## Mus musculus Asap3 (Arf-GAP with SH3 domain, ANK repeat and PH domain-containing protein 3) [Q5U464]

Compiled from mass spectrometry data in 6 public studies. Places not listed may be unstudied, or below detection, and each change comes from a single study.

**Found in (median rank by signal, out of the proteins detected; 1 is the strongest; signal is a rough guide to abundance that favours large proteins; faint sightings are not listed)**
- muscle stem cells [#4700 of 6900 (1 study)]
- fibroblasts [#5300 of 7900 (1 study)]

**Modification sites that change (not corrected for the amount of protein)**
- S786 phosphorylation (Q5U464): insulin stimulation vs no insulin, both untreated, in 3T3-L1 adipocytes differentiated in culture from fibroblasts: 1.6× lower (n=4)
- S786 phosphorylation (Q5U464): dexamethasone vs untreated, both insulin-stimulated, in mouse 3T3-L1 adipocytes differentiated in culture: 1.7× lower (n=4)
- S786 phosphorylation (Q5U464): TNF vs untreated, both insulin-stimulated, in mouse 3T3-L1 adipocytes differentiated in culture: 1.6× higher (n=4)
- S786 phosphorylation (Q5U464): TNF vs untreated, both unstimulated, in mouse 3T3-L1 adipocytes differentiated in culture: 1.7× higher (n=4)
- S786 phosphorylation (Q5U464): HBSS starvation (1 h) vs fed DMEM, in ULK1-re-expressing cells, in ULK1/ULK2 double knockout mouse embryonic fibroblasts: 1.7× higher (n=5)
- S786 phosphorylation (Q5U464): 72 h of epiblast-like cell induction vs untreated, in mouse embryonic stem cells (E14TG2a) differentiated towards epiblast-like cells: 4.1× lower (n=4)